**Gsr Glutathione reductase in Rattus norvegicus [P70619]**

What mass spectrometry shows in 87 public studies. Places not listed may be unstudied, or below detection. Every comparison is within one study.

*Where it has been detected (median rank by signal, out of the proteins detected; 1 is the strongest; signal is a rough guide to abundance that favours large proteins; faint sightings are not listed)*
PC12 cells | rank 360 of 3600 (3 studies, 290 to 370)
kidney | rank 340 of 2900 (5 studies, 320 to 820)
kidney tubules | rank 510 of 5900 (1 study)
bronchoalveolar lavage fluid | rank 220 of 1100 (1 study)
colon | rank 340 of 1800 (1 study)
cultured neuronal cells | rank 660 of 6300 (1 study)
NR8383 cells | rank 520 of 3700 (2 studies, 420 to 610)
intestinal fluid | rank 220 of 480 (1 study)
INS-1 cells | rank 730 of 5000 (1 study)
INS-1 832/13 cells | rank 620 of 3200 (1 study)
liver | rank 630 of 3300 (12 studies, middle half 550 to 710)
glomerulus | rank 880 of 6200 (1 study)
primary hepatocytes | rank 530 of 2200 (1 study)
NR8383 macrophages | rank 440 of 1300 (1 study)
thymus | rank 830 of 3800 (1 study)
submandibular gland | rank 940 of 4700 (1 study)
trigeminal ganglion | rank 1000 of 4800 (1 study)
lung | rank 1100 of 5100 (3 studies, 840 to 1100)
spleen | rank 840 of 2600 (1 study)
cochlea | rank 790 of 2000 (1 study)
bone marrow mesenchymal stromal cells | rank 1600 of 7300 (1 study)
medial amygdala | rank 1200 of 4500 (1 study)
muscle | rank 700 of 1400 (1 study)
prostate | rank 1200 of 3900 (1 study)
neurointermediate lobe of pituitary | rank 1700 of 7400 (2 studies, 1400 to 2000)
heart | rank 1400 of 4300 (8 studies, middle half 1200 to 1800)
Sertoli cells | rank 1400 of 4400 (1 study)
cortical neurons | rank 1200 of 3300 (2 studies, 730 to 1700)
spinal cord | rank 1600 of 5500 (4 studies, 1000 to 2600)
RCS cells | rank 1300 of 3400 (1 study)
urine | rank 970 of 1900 (1 study)
hippocampus | rank 1500 of 4600 (8 studies, middle half 990 to 2200)
left ventricle | rank 1700 of 5400 (1 study)
lateral septum | rank 1500 of 3800 (1 study)
primitive heart tube | rank 2000 of 7100 (1 study)
right ventricle | rank 1800 of 5300 (1 study)
neocortex | rank 1400 of 3300 (1 study)
cardiac fibroblasts | rank 1300 of 2800 (1 study)
INS-1E cells | rank 2000 of 6300 (2 studies, 1300 to 2700)
right atrium | rank 1900 of 5700 (1 study)
brain | rank 1400 of 2800 (7 studies, 760 to 2000)
atrial cardiomyocytes | rank 1700 of 4400 (1 study)
frontal cortex | rank 2000 of 5800 (2 studies, 1900 to 2000)
left atrium | rank 2000 of 5600 (1 study)
heart primordium | rank 2300 of 7200 (1 study)
heart left ventricle | rank 1600 of 3400 (3 studies, 1500 to 1700)
oligodendrocyte precursor cells | rank 1700 of 3400 (1 study)
nucleus accumbens | rank 2300 of 5900 (2 studies, 2200 to 2400)
ovary | rank 1500 of 2400 (1 study)
spermatids | rank 2000 of 4200 (1 study)
cerebellum molecular layer | rank 2300 of 5100 (1 study)
skeletal muscle | rank 1600 of 2600 (2 studies, 1200 to 2100)
cardiomyocytes | rank 2100 of 4200 (2 studies, 1400 to 2800)
cerebellar white matter | rank 2300 of 4900 (1 study)
medial prefrontal cortex | rank 2300 of 4500 (1 study)
testis | rank 1900 of 2900 (3 studies, 1500 to 2900)
spermatocytes | rank 2700 of 4300 (1 study)
R28 cells | rank 2900 of 4200 (1 study)

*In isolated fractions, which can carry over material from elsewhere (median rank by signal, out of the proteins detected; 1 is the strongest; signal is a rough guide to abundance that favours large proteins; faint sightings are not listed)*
juxtamedullary renal cortex, depleted of abundant proteins | rank 180 of 1500 (1 study)
outer renal cortex, depleted of abundant proteins | rank 190 of 1500 (1 study)
PC12 cells, culture medium | rank 300 of 1900 (1 study)
NR8383 cells, culture medium | rank 190 of 780 (1 study)
cultured neuronal cells, culture medium | rank 420 of 2900 (1 study)
INS-1E cells, cytoplasm | rank 940 of 6800 (1 study)
hippocampus, synaptoneurosomes | rank 1100 of 3800 (1 study)
liver, microsomes | rank 1500 of 5400 (1 study)
frontal cortex, synaptosomes | rank 1900 of 6700 (1 study)

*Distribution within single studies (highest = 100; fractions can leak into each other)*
kidney 100, liver 63, spleen 19, brain 16, down to testis 4
kidney 100, lung 27, skeletal muscle 10, testis 7
kidney 100, liver 60, brain 21, testis 11
fractions of INS-1E cells: cytoplasm 100, whole 19, membranes 6, nucleus 2

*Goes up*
liver of adult male Sprague-Dawley rats fed a standard diet; high-dose disulfiram vs control diet: 1.7x (n=8)
rat PC12 cells (total cell lysate); ATG5 knockout vs wild type: 1.8x (n=3)

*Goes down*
colonic epithelial cells isolated from male Wistar Munich rats; bile acid diet (1% w/w, 10 days) vs control diet: 1.4x (n=5)
neonatal rat ventricular myocytes in culture; Tbx18 transduction vs GFP transduction: 1.4x (n=5)

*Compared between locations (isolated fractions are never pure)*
Rattus norvegicus; brain vs liver: 2.7x lower (n=3)
femoral bone tissue of rats; defect callus with scaffold vs contralateral bone, diabetic rats, 21 days: 1.4x lower (n=4)
Rattus norvegicus INS-1E cells; cytoplasm vs total lysate: 3.7x higher (n=3)
Rattus norvegicus INS-1E cells; membrane fraction vs total lysate: 3.6x lower (n=3)
Rattus norvegicus INS-1E cells; nucleus vs total lysate: 13x lower (n=3)
Rattus norvegicus; kidney vs lung: 8.1x higher (n=8, technical repeats)
Rattus norvegicus; kidney vs liver: 1.6x higher (n=3)
Rattus norvegicus; tubules vs glomeruli, after ex vivo perifusion: 2.8x higher (n=3)
Rattus norvegicus; liver vs brain: 3.7x higher (n=8, technical repeats)
Rattus norvegicus; lung vs kidney: 4x lower (n=4)
Rattus norvegicus; skeletal muscle vs liver, both fresh frozen: 1.7x lower (n=4)
Rattus norvegicus; leg muscle vs kidney: 8.7x lower (n=4)
Rattus norvegicus; testis vs liver, both fresh frozen: 5.2x lower (n=4)
Rattus norvegicus; testis vs kidney: 14x lower (n=4)
Rattus norvegicus; testis vs liver: 5.5x lower (n=3)